**Dmel\CG7227, GH07959p, Drosophila melanogaster**

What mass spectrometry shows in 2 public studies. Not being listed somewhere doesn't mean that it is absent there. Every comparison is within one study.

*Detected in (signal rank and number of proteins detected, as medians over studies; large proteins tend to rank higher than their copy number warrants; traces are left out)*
  flight muscle: #1500 of 2200 (1 study)
  prepupa: #3100 of 6900 (1 study)

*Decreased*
  Drosophila melanogaster prepupae; Lsp2 knockdown vs control: 3.1-fold (n=6)